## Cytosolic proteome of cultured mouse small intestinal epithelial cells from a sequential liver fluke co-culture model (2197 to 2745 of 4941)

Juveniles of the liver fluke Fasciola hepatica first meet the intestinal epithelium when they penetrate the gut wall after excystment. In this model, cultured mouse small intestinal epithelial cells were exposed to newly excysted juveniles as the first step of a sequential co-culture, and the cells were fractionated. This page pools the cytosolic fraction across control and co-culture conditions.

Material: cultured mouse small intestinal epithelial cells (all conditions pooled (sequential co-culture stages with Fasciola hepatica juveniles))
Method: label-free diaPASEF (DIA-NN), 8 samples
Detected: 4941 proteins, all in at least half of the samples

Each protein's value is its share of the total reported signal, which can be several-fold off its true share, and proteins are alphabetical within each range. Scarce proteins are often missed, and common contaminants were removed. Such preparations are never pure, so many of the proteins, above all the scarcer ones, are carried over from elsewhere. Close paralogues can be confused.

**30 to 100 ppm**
Gene name,Protein id
Abcd4,O89016
Abcf3,Q8K268
Abr,Q5SSL4
Abraxas2,Q3TCJ1
Acaa2,Q8BWT1
Acacb/Acaca,E9Q4Z2
Acadm,P45952
Acadvl,P50544
Acot13,Q9CQR4
Acsl5,Q8JZR0
Actr10,Q9QZB7
Actr1a,P61164
Adam9,Q61072
Add2,Q9QYB8
Adprs,Q8CG72
Agap3,Q8VHH5
Ak4,Q9WUR9
Ak5,Q920P5
Akap11,E9Q777
Akap8,Q9DBR0
Alcam,Q61490
Aldh16a1,Q571I9
Ankrd50,F7BE84
Ano6,Q6P9J9
Anp32e,P97822
Ap1s2,Q9DB50
Apbb1ip,Q8R5A3
Apbb2,Q9DBR4
Apobec3,Q99J72
Arfgap1,Q9EPJ9
Arfgap2,Q99K28
Arfgef1,G3X9K3
Arhgap25,Q8BYW1
Arl6ip1,Q9JKW0
Armc1,Q9D7A8
Arpc1a,Q9R0Q6
Arrb1,Q8BWG8
Asap1,Q9QWY8
Asap2,Q7SIG6
Ascc1,Q9D8Z1
Ascc3,E9PZJ8
Atad1,Q9D5T0
Atg16l1,Q8C0J2
Atg3,Q9CPX6
Atox1,O08997
Atp1b3,P97370
Atp2b1,G5E829
Atp5me,Q06185
Atp6v0d1,P51863
Bag2,Q91YN9
Bccip,Q9CWI3
Bcr,Q6PAJ1
Bphl,Q8R164
Brcc3,P46737
Brix1,Q9DCA5
Btrc/Fbxw11,Q3ULA2
Bud31,Q6PGH1
C1qbp,O35658
Cachd1,Q6PDJ1
Casp1,P29452
Cbfb,Q08024
Ccdc22,Q9JIG7
Ccdc50,Q810U5
Ccdc85b,Q6PDY0
Ccdc9,Q8VC31
Ccdc93,Q7TQK5
Ccn2,P29268
Cd2bp2,Q9CWK3
Cd38,P56528
Cd47,Q61735
Cd81,P35762
Cdc34,Q8CFI2
Cdc42ep1,Q91W92
Cdh13,Q9WTR5
Cdk2,P97377
Cdk6,Q64261
Cdkn1a,P39689
Cenpe,Q6RT24
Chchd3,Q9CRB9
Chchd4,Q8VEA4
Cherp,Q8CGZ0
Chm,Q9QXG2
Chmp2b,Q8BJF9
Ciao1,Q99KN2
Clasp2,Q8BRT1
Clip1,Q922J3
Clip2,Q9Z0H8
Cln5,Q3UMW8
Clns1a,Q61189
Cmas,Q99KK2
Cmtr1,Q9DBC3
Coa3,Q9D2R6
Cog2,Q921L5
Cog6,Q8R3I3
Col4a1,P02463
Col8a1,Q00780
Commd7,Q8BG94
Commd8,Q9CZG3
Cpsf1,Q9EPU4
Cpsf2,O35218
Cr1l,Q64735
Crbn,Q8C7D2
Crlf3,Q9Z2L7
Csnk1d/Csnk1e,Q9DC28
Csrp1,P97315
Cstf1,Q99LC2
Ctbs,Q8R242
Cul4a,Q3TCH7
Cwc22,Q8C5N3
Cwc27,Q3TKY6
Cyth2/Cyth1,P63034
Dapk3,O54784
Dbr1,Q923B1
Dctn6,Q9WUB4
Dcun1d4,Q8CCA0
Dcun1d5,Q9CXV9
Dcxr,Q91X52
Ddx18,Q8K363
Ddx20,Q9JJY4
Ddx3y/Ddx3x,Q62095
Ddx41,Q91VN6
Dennd4c,A6H8H2
Denr,Q9CQJ6
Dhx36,Q8VHK9
Diablo,Q9JIQ3
Dimt1,Q9D0D4
Dis3l2,Q8CI75
Dlg1,Q811D0
Dnaja3,Q99M87
Dnajb1,Q9QYJ3
Dnajb6,O54946
Dnajc1,Q61712
Dnajc11,Q5U458
Dnajc3,Q91YW3
Dock1,Q8BUR4
Dpp9,Q8BVG4
Dusp3,Q9D7X3
Ech1,O35459
Echs1,Q8BH95
Eci1,P42125
Ecm1,Q61508
Ecscr,Q3TZW0
Eefsec,Q9JHW4
Efhd2,Q9D8Y0
Efl1,Q8C0D5
Eif2ak2,Q03963
Eipr1,Q8K0G5
Elac2,Q80Y81
Eml3,Q8VC03
Enpp4,Q8BTJ4
Entpd1,P55772
Epha2,Q03145
Ephb2,P54763
Ephb4,P54761
Epn1,Q80VP1
Eri1,Q7TMF2
Esyt2,Q3TZZ7
Exoc1,Q8R3S6
Exoc2,Q9D4H1
Exoc5,Q3TPX4
Exoc8,Q6PGF7
Exosc1,Q9DAA6
Exosc10,P56960
Exosc3,Q7TQK4
Exosc8,Q9D753
Eya3,P97480
Fam114a1,Q9D281
Fam114a2,Q8VE88
Fam177a1,Q8BR63
Fam50a,Q9WV03
Fbxo22,Q78JE5
Fbxo30,Q8BJL1
Fbxo6,Q9QZN4
Fdx1,P46656
Fgd5,Q80UZ0
Fhl2,O70433
Fmr1,P35922
Focad,A2AKG8
Frg1,P97376
Fto,Q8BGW1
Ftsj3,Q9DBE9
Fxr2,Q9WVR4
Gabpa,Q00422
Gamt,O35969
Gcc1,Q9D4H2
Gem,P55041
Ghitm,Q91VC9
Gigyf2,Q6Y7W8
Gja1,P23242
Glg1,Q61543
Glmn,Q8BZM1
Glrx5,Q80Y14
Gnl3,Q8CI11
Gnl3l,Q6PGG6
Golga3,P55937
Golgb1,E9PVZ8
Gpd2,Q64521
Gpkow,Q56A08
Gpr146,Q99LE2
Grb10,Q60760
Gstz1,Q9WVL0
Gtf2b,P62915
Gtf2f1,Q3THK3
Gtf3c1,Q8K284
Gtpbp1,O08582
Gtpbp4,Q99ME9
Guk1,Q64520
Hagh,Q99KB8
Hdac7,Q8C2B3
Hddc2,Q3SXD3
Hdhd2,Q3UGR5
Hells,Q60848
Hexa,P29416
Hgh1,Q8C3I8
Hikeshi,Q9DD02
Hirip3,Q8BLH7
Hmgcr,Q01237
Hmgn2,P09602
Hook3,Q8BUK6
Hp1bp3,Q3TEA8
Hsd17b10,O08756
Hsdl2,Q2TPA8
Hspa13,Q8BM72
Hspa1l,P16627
Hspa2,P17156
Hspa4l,P48722
Idh3b,Q91VA7
Ifrd1,P19182
Ift25,Q9D6H2
Igbp1,Q61249
Igfbp4,P47879
Ik,Q9Z1M8
Ikbkg,O88522
Immt,Q8CAQ8
Irak4,Q8R4K2
Irf2bpl,Q8K3X4
Katnal1/Katna1,Q8K0T4
Kcmf1,Q80UY2
Kctd17,E0CYQ0
Kdm2a,P59997
Kifbp,Q6ZPU9
Krt20,Q9D312
Ktn1,Q61595
Lama5,Q61001
Lamtor2,Q9JHS3
Lcmt1,A0A0U1RNF2
Llgl1,Q80Y17
Lrrc40,Q9CRC8
Lrrc58,Q3UGP9
Lsg1,Q3UM18
Lsm1,Q8VC85
Lsm14a,Q8K2F8
Lsm2,O35900
Luc7l3,Q5SUF2
Man2b1,O09159
Map2k2,Q63932
Map4k5,Q8BPM2
Map6,Q7TSJ2
Mapk10/Mapk8/Mapk9,Q61831
Mapre3,Q6PER3
Marf1,Q8BJ34
Mcrip1,Q3UGS4
Mcu,Q3UMR5
Mepce,Q8K3A9
Mettl1,Q9Z120
Mettl16,Q9CQG2
Mex3d,Q3UE17
Mgat2,Q921V5
Mkln1,O89050
Mri1,Q9CQT1
Mrps16,Q9CPX7
Msh6,P54276
Msrb3,Q8BU85
Mta3,Q924K8
Mtarc2,Q922Q1
Mtdh,Q80WJ7
Mvb12a,Q78HU3
Myl1,P05977
Naa35,Q6PHQ8
Naxd,Q9CZ42
Nck1,Q99M51
Ncln,Q8VCM8
Ndufa13,Q9ERS2
Ndufv2,Q9D6J6
Necap2,Q9D1J1
Nelfcd,Q922L6
Neu1,O35657
Nfkbia,Q9Z1E3
Nfrkb,Q6PIJ4
Nfs1,Q9Z1J3
Nfyc,P70353
Nipsnap1,O55125
Nit1,Q8VDK1
Nmt2,O70311
Nnt,Q61941
Nol10,Q5RJG1
Nol11,Q8BJW5
Nop10,Q9CQS2
Nop14,Q8R3N1
Nop16,Q9CPT5
Nova2,A0A1W2P872
Nptx1,Q62443
Nqo2,Q9JI75
Nsdhl,Q9R1J0
Nt5dc1,Q8C5P5
Nt5dc3,Q3UHB1
Ntmt1,Q8R2U4
Nub1,P54729
Nudt14,Q9D142
Nudt16l1,Q8VHN8
Nudt9,Q8BVU5
Nup133,Q8R0G9
Nup153,E9Q3G8
Nup155,Q99P88
Nup37,Q9CWU9
Nup43,P59235
Nup54,Q8BTS4
Nup88,Q8CEC0
P3h1,Q3V1T4
P3h2,Q8CG71
Palm,Q9Z0P4
Parn,Q8VDG3
Pcm1,Q9R0L6
Pcyox1,Q9CQF9
Pdcd11,Q6NS46
Pdcd2,P46718
Pdcd4,Q61823
Pde6d,O55057
Pdlim4,P70271
Pds5a,Q6A026
Pef1,Q8BFY6
Pgam5,Q8BX10
Pgm2l1,Q8CAA7
Phax,Q9JJT9
Phldb2,Q8K1N2
Pih1d1,Q9CQJ2
Pin1,Q9QUR7
Pin4,Q9CWW6
Pip4k2a/Pip4k2b,O70172
Pip4k2b,Q80XI4
Pip4k2c,Q91XU3
Pitpnc1,Q8K4R4
Pkn1,P70268
Pla2g6,P97819
Plin2,P43883
Plpp3,Q99JY8
Plscr1,Q9JJ00
Pnn,O35691
Pnpt1,Q8K1R3
Poglut2,Q9JHP7
Pola1,P33609
Pola2,P33611
Pold1,P52431
Polr1d,P97304
Polr2h,Q923G2
Polr2i,P60898
Ppfia1,B2RXQ2
Ppp1r11,Q8K1L5
Ppp1r13b,Q62415
Ppp1r13l,Q5I1X5
Ppp3cb,P48453
Ppp4r1,Q8K2V1
Ppp4r3b,Q922R5
Prdx6b,Q8BG37
Prmt6,Q6NZB1
Prp4k,Q61136
Prpf3,Q922U1
Prpf4,Q9DAW6
Prpf40a,Q9R1C7
Prrc2a,Q7TSC1
Psme4,Q5SSW2
Psmg4,P0C7N9
Pspc1,Q8R326
Ptprk,P35822
Pts,Q9R1Z7
Pum3,Q8BKS9
Qtrt1,Q9JMA2
Rab3gap1,Q80UJ7
Rab8a,P55258
Rab8b,P61028
Rabep1,O35551
Rabl6,Q5U3K5
Ranbp10,Q6VN19
Rapgef1,A0A5F8MPI9
Rbbp5,Q8BX09
Rbfox2,Q8BP71
Rbm10,Q99KG3
Rbm17,Q8JZX4
Rbm25,B2RY56
Rbm26,Q6NZN0
Rbm33,Q9CXK9
Rcbtb2,Q99LJ7
Reps1,O54916
Rfc3,Q8R323
Ric8a,Q3TIR3
Rnf2,Q9CQJ4
RO60,O08848
Rpe,Q8VEE0
Rpp30,O88796
Rpp40,Q8R1F9
Rps6ka3,P18654
Rps6ka5,Q8C050
Rptor,Q8K4Q0
Rraga,Q80X95
Rrm2,P11157
Rrp1,P56183
Rrp12,Q6P5B0
Rsl1d1,Q8BVY0
Rtf1,A2AQ19
Saal1,Q9D2C2
Samd9l,Q69Z37
Samm50,Q8BGH2
Sap30bp,Q02614
Sart1,Q9Z315
Sash1,P59808
Sbno1,Q689Z5
Scarb2,O35114
Scd2/Scd1/Scd3,P13011
Scrn2,Q8VCA8
Sdad1,Q80UZ2
Sdf2l1,Q9ESP1
Sdhd,Q9CXV1
Sec14l1,A8Y5H7
Sec16a,E9QAT4
Sec24b,Q80ZX0
Sec61a1,P61620
Sema4c,Q64151
Septin10,Q8C650
Serf2,P84102
Sf3b4,Q8QZY9
Sfr1,Q8BP27
Sh3glb2,Q8R3V5
Sh3pxd2a,O89032
Shc1,P98083
Shmt1,P50431
Shroom2,A2ALU4
Sigmar1,O55242
Skic3,F8VPK0
Slc25a13,Q9QXX4
Slc44a2,Q8BY89
Slc4a1ap,E9PX68
Slc7a1,Q09143
Slx9,P58468
Smad4,P97471
Smndc1,Q8BGT7
Smpd1,Q04519
Smpdl3b,P58242
Sms,P97355
Snap23,O09044
Snap47,Q8R570
Snrnp40,Q6PE01
Sntb2,Q61235
Snw1,Q9CSN1
Snx17,Q8BVL3
Snx18,Q91ZR2
Sorbs1,Q62417
Sorbs3,Q9R1Z8
Spag7,Q7TNE3
Spats2,Q8K1N4
Specc1,Q5SXY1
Sppl2a,Q9JJF9
Sqor,Q9R112
Srsf10,Q9R0U0
Ssu72,Q9CY97
Stam2,O88811
Stat3,P42227
Stat5a/Stat5b,P42230
Stim1,P70302
Stim2,P83093
Stk25,Q9Z2W1
Stx6,Q9JKK1
Stx7,O70439
Stxbp1,O08599
Stxbp2,Q64324
Suclg1,Q9WUM5
Suclg2,Q9Z2I8
Syap1,Q9D5V6
Syne1,Q6ZWR6
Sypl1,O09117
Tacc1,Q6Y685
Taco1,Q8K0Z7
Tamalin,Q9JJA9
Tbc1d17,Q8BYH7
Tbc1d2,B1AVH7
Tbcc,Q8VCN9
Tdrd7,Q8K1H1
Ten1,Q9D7K2
Thada,A8C756
Thg1l,Q9CY52
Thoc1,Q8R3N6
Tie1,Q06806
Timm44,O35857
Timm8a1,Q9WVA2
Tm9sf3,Q9ET30
Tm9sf4,Q8BH24
Tmem106b,Q80X71
Tmem109,Q3UBX0
Tmem43,Q9DBS1
Tmx3,Q8BXZ1
Tns2,Q8CGB6
Tollip,Q9QZ06
Tom1,O88746
Tomm20,Q9DCC8
Tomm40,Q9QYA2
Top2a,Q01320
Tor1b,Q9ER41
Trappc1,Q5NCF2
Trappc6b,Q9D289
Trim23,Q8BGX0
Trim32,Q8CH72
Trip11,E9Q512
Trip13,Q3UA06
Tsc22d4,Q9EQN3
Tsen34,Q8BMZ5
Tsfm,Q9CZR8
Tubgcp3,P58854
Tut1,Q8R3F9
Tut7,Q5BLK4
Ube2v1,Q9CZY3
Ube4a,E9Q735
Unc119b,Q8C4B4
Upf2,A2AT37
Uqcr10,Q8R1I1
Uqcrc2,Q9DB77
Uqcrfs1,Q9CR68
Usp24,B1AY13
Usp8,Q80U87
Utp15,Q8C7V3
Vapb,Q9QY76
Vcam1,P29533
Vps26c,O35075
Vps35l,Q8BWQ6
Vps51,Q3UVL4
Washc1,Q8VDD8
Washc4,Q3UMB9
Wdr11,Q8K1X1
Wdr37,Q8CBE3
Wdr43,Q6ZQL4
Wdr5,P61965
Wdr70,Q3TWF6
Xrcc6,P23475
Yes1,Q04736
Yipf4,Q8C407
Yme1l1,O88967
Zc3hc1,Q80YV2
Zcchc3,Q8BPK2
Zcchc8,Q9CYA6
Znf622,Q91VY9
Zwint,Q9CQU5